Plasmodium berghei PBANKA_0711200 ubiquitin-like protein, putative

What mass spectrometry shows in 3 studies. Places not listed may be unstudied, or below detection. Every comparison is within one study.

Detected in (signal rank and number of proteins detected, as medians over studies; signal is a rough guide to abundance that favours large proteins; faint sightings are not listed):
* schizonts [no. 120 of 1800 (1 study)]
* zygotes [no. 760 of 1200 (1 study)]
* salivary gland (Anopheles gambiae with Plasmodium berghei) [no. 2000 of 3000 (1 study)]

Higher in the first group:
* Plasmodium berghei infection vs uninfected, in salivary glands of adult female Anopheles gambiae mosquitoes: quantified only in P. berghei infected (n=3)